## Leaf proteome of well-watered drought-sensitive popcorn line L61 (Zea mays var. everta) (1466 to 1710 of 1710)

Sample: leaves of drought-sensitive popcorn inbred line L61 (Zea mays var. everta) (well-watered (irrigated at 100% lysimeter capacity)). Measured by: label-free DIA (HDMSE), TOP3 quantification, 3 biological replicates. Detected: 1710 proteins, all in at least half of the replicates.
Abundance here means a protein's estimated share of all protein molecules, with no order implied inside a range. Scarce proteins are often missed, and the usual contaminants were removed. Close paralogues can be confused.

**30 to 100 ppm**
- A0A1D6DPM7 (VOC domain-containing protein)
- A0A1X8LQR9 (Uncharacterized protein)
- ACT1 (Actin-1)
- DCVR (Divinyl chlorophyllide a 8-vinyl-reductase, chloroplastic)
- DRE2 (Anamorsin homolog)
- EXB11 (Expansin-B11)
- FER2 (Ferredoxin-2, chloroplastic)
- FRI2 (Ferritin-2, chloroplastic)
- GATA (Glutamyl-tRNA(Gln) amidotransferase subunit A, chloroplastic/mitochondrial)
- GSTF1 (Glutathione S-transferase 1)
- LOC100170238 (Tryptophan synthase)
- LOC100191560 (ATP-dependent zinc metalloprotease FTSH 6 chloroplastic)
- LOC100191902 (Serine/threonine-protein phosphatase)
- LOC100191950 (Glycerol-3-phosphate dehydrogenase)
- LOC100191977 (Argininosuccinate lyase)
- LOC100193148 (5'-methylthioadenosine/S-adenosylhomocysteine nucleosidase 2)
- LOC100193235 (Putative chaperone clbp family protein)
- LOC100193477 (T-complex protein 1 subunit zeta)
- LOC100193773 (Glycosyltransferase)
- LOC100194112 (40S ribosomal protein S3-1)
- LOC100194128 (Xylose isomerase)
- LOC100216722 (Cysteine synthase)
- LOC100217267 (Chaperone DnaJ-domain superfamily protein)
- LOC100272363 (Putative 2-oxoglutarate-dependent dioxygenase AOP1)
- LOC100272738 (Seryl-tRNA synthetase)
- LOC100272855 (T-complex protein 1 subunit eta)
- LOC100273295 (Plasma membrane-associated cation-binding protein 1)
- LOC100273717 (Spliceosome RNA helicase BAT1 isoform 1)
- LOC100274472 (Glutamate-oxaloacetate transaminase5)
- LOC100274559 (26S protease regulatory subunit 6A homolog A)
- LOC100275297 (Alba DNA/RNA-binding protein)
- LOC100279222 (Spermine synthase)
- LOC100279736 (GTP-binding protein SAR1A)
- LOC100279846 (Glycosyltransferase)
- LOC100281303 (Glycosyltransferase)
- LOC100281689 (Putative carboxylesterase 15)
- LOC100282113 (Adenine nucleotide alpha hydrolase-like superfamily protein)
- LOC100282130 (Hydrolase, carbon-nitrogen family)
- LOC100282267 (Actin-1)
- LOC100282281 (Alpha/beta-Hydrolases superfamily protein)
- LOC100282424 (UDP-sulfoquinovose synthase chloroplastic)
- LOC100282567 (Eukaryotic translation initiation factor 6)
- LOC100282671 (T-complex protein 1 subunit epsilon)
- LOC100282781 (Nascent polypeptide-associated complex subunit beta)
- LOC100283176 (Stress responsive protein)
- LOC100283390 (Grx_S17-glutaredoxin subgroup II)
- LOC100284673 (Phenolic glucoside malonyltransferase 1)
- LOC100285982 (LSM7-like)
- LOC100286357 (60S ribosomal protein L27a-3)
- LOC100304311 (Zn-dependent exopeptidase superfamily protein)
- LOC100381785 (Putative DEAD-box ATP-dependent RNA helicase family protein)
- LOC100382373 ([Fructose-bisphosphate aldolase]-lysine N-methyltransferase chloroplastic)
- LOC100384634 (Peroxidase)
- LOC100502020 (Fructose-bisphosphate aldolase)
- LOC103629163 (Putative acetylornithine/succinylornithine aminotransferase family protein)
- LOC103629730 (Pectin lyase-like superfamily protein)
- LOC103635138 (H(+)-exporting diphosphatase)
- LOC103641883 (Elongation factor G, chloroplastic)
- LOC103650330 (Beta-glucosidase 17)
- LOC542172 (GTP-binding protein SAR1A)
- LOC542510 (Phosphotransferase)
- LOC732753 (Cysteine proteinase inhibitor)
- NDHK (NAD(P)H-quinone oxidoreductase subunit K, chloroplastic)
- PGLR1 (Exopolygalacturonase)
- rf2d (Aldehyde dehydrogenase5)
- RR4 (30S ribosomal protein S4, chloroplastic)
- TBB7 (Tubulin beta-7 chain)
- ZEAMMB73_Zm00001d003298 (Actin-7)
- ZEAMMB73_Zm00001d003947 (2-oxoglutarate dehydrogenase E1 component)
- ZEAMMB73_Zm00001d004564 (Aconitate hydratase)
- ZEAMMB73_Zm00001d004960 (2-isopropylmalate synthase)
- ZEAMMB73_Zm00001d005378 (Lecithin-cholesterol acyltransferase-like 1)
- ZEAMMB73_Zm00001d006476 (Aconitate hydratase)
- ZEAMMB73_Zm00001d007508 (T-complex protein 1 subunit theta)
- ZEAMMB73_Zm00001d007757 (DEAD-box ATP-dependent RNA helicase 52)
- ZEAMMB73_Zm00001d008284 (26S proteasome regulatory subunit RPN11)
- ZEAMMB73_Zm00001d008376 (Putative uridine nucleosidase 2)
- ZEAMMB73_Zm00001d008591 (Octicosapeptide/Phox/Bem1p family protein)
- ZEAMMB73_Zm00001d009343 (Putative ribosomal protein S4 (RPS4A) family protein)
- ZEAMMB73_Zm00001d009613 (Protease Do-like 1 chloroplastic)
- ZEAMMB73_Zm00001d009753 (ATP-dependent zinc metalloprotease FTSH 4 mitochondrial)
- ZEAMMB73_Zm00001d009850 (Importin subunit alpha)
- ZEAMMB73_Zm00001d010204 (Carboxymethylenebutenolidase homolog)
- ZEAMMB73_Zm00001d010314 (At4g15545-like C-terminal domain-containing protein)
- ZEAMMB73_Zm00001d010358 (Malic enzyme)
- ZEAMMB73_Zm00001d010422 (Pollen-specific protein-like)
- ZEAMMB73_Zm00001d010950 (Glutamate--cysteine ligase)
- ZEAMMB73_Zm00001d012036 (UDP-glucose-fructose-phosphate glucosyltransferase)
- ZEAMMB73_Zm00001d013019 (Mitochondrial Rho GTPase)
- ZEAMMB73_Zm00001d014258 (Alanine aminotransferase5)
- ZEAMMB73_Zm00001d015788 (Proteasome component4)
- ZEAMMB73_Zm00001d015886 (26S protease regulatory subunit 6B-like protein)
- ZEAMMB73_Zm00001d016542 (FAD/NAD(P)-binding oxidoreductase)
- ZEAMMB73_Zm00001d016619 (Cytochrome b-c1 complex subunit Rieske, mitochondrial)
- ZEAMMB73_Zm00001d016640 (TUDOR-SN protein 1)
- ZEAMMB73_Zm00001d017119 (Glucose-6-phosphate 1-dehydrogenase)
- ZEAMMB73_Zm00001d017401 (Hsp70-Hsp90 organizing protein 3)
- ZEAMMB73_Zm00001d017676 (Acetylornithine deacetylase)
- ZEAMMB73_Zm00001d018309 (MSS1-like protein)
- ZEAMMB73_Zm00001d019899 (Rhodanese-like domain-containing protein 9 chloroplastic)
- ZEAMMB73_Zm00001d019992 (Putative mitochondrial-processing peptidase subunit beta mitochondrial)
- ZEAMMB73_Zm00001d020604 (Protease Do-like 1 chloroplastic)
- ZEAMMB73_Zm00001d021572 (UDP-glycosyltransferase 71B1)
- ZEAMMB73_Zm00001d022388 (Ferredoxin-dependent glutamate synthase, chloroplastic)
- ZEAMMB73_Zm00001d022510 (Amylomaltase)
- ZEAMMB73_Zm00001d022546 (EF-hand domain-containing protein)
- ZEAMMB73_Zm00001d023749 (Prolyl endopeptidase)
- ZEAMMB73_Zm00001d024194 (Aspartic proteinase A1)
- ZEAMMB73_Zm00001d024739 (Heat shock 70 kDa protein mitochondrial)
- ZEAMMB73_Zm00001d026490 (Plasma membrane ATPase)
- ZEAMMB73_Zm00001d027826 (Serine/threonine-protein phosphatase PP2A-4 catalytic subunit)
- ZEAMMB73_Zm00001d028172 (Amino_oxidase domain-containing protein)
- ZEAMMB73_Zm00001d028194 (Putative mitochondrial-processing peptidase subunit beta mitochondrial)
- ZEAMMB73_Zm00001d028801 (26S proteasome regulatory subunit 4 homolog A)
- ZEAMMB73_Zm00001d028818 (Calpain-type cysteine protease DEK1)
- ZEAMMB73_Zm00001d028915 (Chloroplast protein HCF243)
- ZEAMMB73_Zm00001d030009 (Haloacid dehalogenase-like hydrolase domain-containing protein Sgpp)
- ZEAMMB73_Zm00001d031951 (Thioredoxin family protein)
- ZEAMMB73_Zm00001d032615 (Protein TIC110 chloroplastic)
- ZEAMMB73_Zm00001d033775 (Formylglycinamide ribonucleotide amidotransferase)
- ZEAMMB73_Zm00001d033957 (Helix-loop-helix DNA-binding domain containing protein)
- ZEAMMB73_Zm00001d034059 (60S ribosomal protein L13a-1)
- ZEAMMB73_Zm00001d036031 (Serine/threonine-protein phosphatase 2A 65 kDa regulatory subunit A beta isoform)
- ZEAMMB73_Zm00001d036824 (Pectin lyase-like superfamily protein)
- ZEAMMB73_Zm00001d037700 (Heat shock protein 4)
- ZEAMMB73_Zm00001d037717 (Heat shock 70 kDa protein 14)
- ZEAMMB73_Zm00001d037876 (Putative ribosomal protein S4 (RPS4A) family protein)
- ZEAMMB73_Zm00001d038091 (Carbon catabolite repressor protein 4 homolog 4)
- ZEAMMB73_Zm00001d039042 (14-3-3-like protein GF14 nu)
- ZEAMMB73_Zm00001d039547 (Glutaminyl-tRNA synthetase)
- ZEAMMB73_Zm00001d040584 (ATP-dependent DNA helicase)
- ZEAMMB73_Zm00001d040997 (Legumin-like protein)
- ZEAMMB73_Zm00001d041214 (Plasma membrane ATPase)
- ZEAMMB73_Zm00001d041777 (Beta-glucosidase 17)
- ZEAMMB73_Zm00001d041861 (Alpha-galactosidase)
- ZEAMMB73_Zm00001d042344 (Stearoyl-acyl-carrier-protein desaturase1)
- ZEAMMB73_Zm00001d043682 (WD-repeat protein RBAP2)
- ZEAMMB73_Zm00001d044396 (Chlorophyll a-b binding protein, chloroplastic)
- ZEAMMB73_Zm00001d044434 (Putative inactive receptor kinase)
- ZEAMMB73_Zm00001d044497 (Thioredoxin family Trp26)
- ZEAMMB73_Zm00001d045042 (Sucrose synthase)
- ZEAMMB73_Zm00001d045085 (Carboxypeptidase)
- ZEAMMB73_Zm00001d045577 (60S ribosomal protein L9-1)
- ZEAMMB73_Zm00001d046693 (30S ribosomal protein S8, chloroplastic)
- ZEAMMB73_Zm00001d047893 (Phosphoenolpyruvate carboxykinase (ATP))
- ZEAMMB73_Zm00001d048856 (Seryl-tRNA synthetase)
- ZEAMMB73_Zm00001d049049 (Pyruvate kinase)
- ZEAMMB73_Zm00001d049404 (Putative glyoxalase family protein)
- ZEAMMB73_Zm00001d049619 (60S acidic ribosomal protein P0-2)
- ZEAMMB73_Zm00001d049649 (Succinate dehydrogenase [ubiquinone] iron-sulfur subunit, mitochondrial)
- ZEAMMB73_Zm00001d050022 (Photosynthetic NDH subunit of subcomplex B 1 chloroplastic)
- ZEAMMB73_Zm00001d050265 (Hypersensitive-induced response protein 2)
- ZEAMMB73_Zm00001d050344 (Callose synthase 7)
- ZEAMMB73_Zm00001d050687 (ATP synthase subunit beta chloroplastic)
- ZEAMMB73_Zm00001d051564 (Inorganic diphosphatase)
- ZEAMMB73_Zm00001d051567 (Alpha/beta-Hydrolases superfamily protein)
- ZEAMMB73_Zm00001d052314 (Ubiquitin-activating enzyme E1 2)
- ZEAMMB73_Zm00001d052316 (Ferritin)
- ZEAMMB73_Zm00001d053107 (Tyrosine aminotransferase)
- ZEAMMB73_Zm00001d053545 (NAD(P)-binding Rossmann-fold superfamily protein)
- ZEAMMB73_Zm00001d053572 (RNA-binding (RRM/RBD/RNP motifs) family protein)
- ZEAMMB73_Zm00001d053616 (26S protease regulatory subunit 8 homolog B)
- ZEAMMB73_Zm00001d053685 (Citrate synthase)
- ZEAMMB73_Zm00001d053798 (Glyceraldehyde-3-phosphate dehydrogenase GAPCP1 chloroplastic)

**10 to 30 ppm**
- A0A1D6FZ08 (GDSL esterase/lipase)
- AR2 (Aldo-keto reductase family 4 member C9)
- GRP (Glycine-rich RNA binding protein)
- LOC100037765 (Glucan endo-13-beta-glucosidase homolog1)
- LOC100136885 (Superoxide dismutase)
- LOC100192865 (Proteasome subunit beta)
- LOC100192993 (OSIGBa0147B06.5 protein)
- LOC100193777 (Adenylosuccinate lyase)
- LOC100216729 (Chlorophyll a-b binding protein, chloroplastic)
- LOC100273052 ((+)-neomenthol dehydrogenase)
- LOC100273400 (Uncharacterized protein)
- LOC100275812 (Chitinase)
- LOC100280390 (Glutathione S-transferase family protein)
- LOC100280801 (40S ribosomal protein S25)
- LOC100281485 (Asparaginyl-tRNA synthetase, cytoplasmic 3)
- LOC100282200 (Vegetative storage protein PNI288)
- LOC100283088 (Glycosyltransferase)
- LOC100283140 (14-3-3-like protein)
- LOC100283555 (Prolyl-tRNA synthetase)
- LOC100283982 (Protein-methionine-S-oxide reductase)
- LOC100285883 (Carboxypeptidase)
- LOC100286003 (Heat shock protein 90-6 mitochondrial)
- LOC100383793 (Heat shock protein 90-5 chloroplastic)
- LOC103625882 (Glycosyl hydrolase family protein)
- LOC103628533 (Peroxidase)
- LOC103631988 (Polynucleotide phosphorylase 1)
- LOC103653431 (Cell division control protein 48 homolog D)
- LOC541780 (Chaperone protein ClpB1)
- LOC542342 (1,4-alpha-glucan branching enzyme)
- LOC542368 (Glyceraldehyde-3-phosphate dehydrogenase GAPA1 chloroplastic)
- LOC732816 (Thiamine-phosphate pyrophosphorylase)
- ZEAMMB73_Zm00001d002003 (Formylglycinamide ribonucleotide amidotransferase)
- ZEAMMB73_Zm00001d005974 (Carboxypeptidase)
- ZEAMMB73_Zm00001d006242 (3-dehydroquinate synthase chloroplastic)
- ZEAMMB73_Zm00001d007706 (Heat shock 70 kDa protein 14)
- ZEAMMB73_Zm00001d008437 (Protein MEI2-like 1)
- ZEAMMB73_Zm00001d009594 (Aspartic proteinase A1)
- ZEAMMB73_Zm00001d011099 (Methionine S-methyltransferase)
- ZEAMMB73_Zm00001d013135 (Ribose-5-phosphate isomerase)
- ZEAMMB73_Zm00001d013612 (Tubulin beta chain)
- ZEAMMB73_Zm00001d019693 (40S ribosomal protein S4-3)
- ZEAMMB73_Zm00001d019999 (40S ribosomal protein S4-3)
- ZEAMMB73_Zm00001d021965 (Peroxidase)
- ZEAMMB73_Zm00001d023416 (H(+)-exporting diphosphatase)
- ZEAMMB73_Zm00001d023538 (Long chain acyl-CoA synthetase 9 chloroplastic)
- ZEAMMB73_Zm00001d024493 (Valyl-tRNA synthetase)
- ZEAMMB73_Zm00001d026422 (Pectinesterase)
- ZEAMMB73_Zm00001d026472 (D-3-phosphoglycerate dehydrogenase 3 chloroplastic)
- ZEAMMB73_Zm00001d027326 (Actin-related protein 4)
- ZEAMMB73_Zm00001d030216 (Triosephosphate isomerase cytosolic)
- ZEAMMB73_Zm00001d031627 (Nuclear transport factor 2A)
- ZEAMMB73_Zm00001d031929 (Dihydroxy-acid dehydratase chloroplastic)
- ZEAMMB73_Zm00001d033210 (Chaperone protein dnaJ 3)
- ZEAMMB73_Zm00001d033910 (Glucose-1-phosphate adenylyltransferase)
- ZEAMMB73_Zm00001d037590 (Protein disulfide-isomerase)
- ZEAMMB73_Zm00001d037818 (AIR carboxylase)
- ZEAMMB73_Zm00001d039422 (Phosphoribosylaminoimidazole carboxylase family protein / AIR carboxylase family protein)
- ZEAMMB73_Zm00001d039865 (Triose phosphate isomerase4)
- ZEAMMB73_Zm00001d039916 (Octicosapeptide/Phox/Bem1p family protein)
- ZEAMMB73_Zm00001d040686 (Chloroplast protein-transporting ATPase)
- ZEAMMB73_Zm00001d042338 (Dynamin-related protein 3A)
- ZEAMMB73_Zm00001d042869 (Aldose reductase)
- ZEAMMB73_Zm00001d042922 (Putative mediator of RNA polymerase II transcription subunit 37c)
- ZEAMMB73_Zm00001d043309 (Glycosyl hydrolase family protein)
- ZEAMMB73_Zm00001d045706 (Restorer of fertility2)
- ZEAMMB73_Zm00001d048689 (AAA-type ATPase family protein)
- ZEAMMB73_Zm00001d050495 (Aldehyde dehydrogenase family 7 member B4)
- ZEAMMB73_Zm00001d051754 (Aldehyde dehydrogenase2)
- ZEAMMB73_Zm00001d052493 (Aluminum induced protein with YGL and LRDR motifs)
- ZEAMMB73_Zm00001d053279 (Chaperonin 60 subunit beta 2 chloroplastic)
- ZEAMMB73_Zm00001d053580 (Dihydrolipoamide acetyltransferase component of pyruvate dehydrogenase complex)
- ZEAMMB73_Zm00001d053816 (Thiosulfate/3-mercaptopyruvate sulfurtransferase 1 mitochondrial)

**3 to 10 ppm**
- A0A1X7YI07 (Pept_C1 domain-containing protein)
- ZEAMMB73_Zm00001d002426 (Thylakoid lumenal 29 kDa protein chloroplastic)
- ZEAMMB73_Zm00001d012681 (Adenylate kinase)
- ZEAMMB73_Zm00001d021908 (Succinate--CoA ligase)
- ZEAMMB73_Zm00001d030183 (40S ribosomal protein S4-3)
- ZEAMMB73_Zm00001d040274 (Importin subunit alpha)
- ZEAMMB73_Zm00001d048174 (Seryl-tRNA synthetase)

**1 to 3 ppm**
- ZEAMMB73_Zm00001d010157 (Glucose-1-phosphate adenylyltransferase small subunit chloroplastic)
- ZEAMMB73_Zm00001d022051 (Peptidase M1 family protein)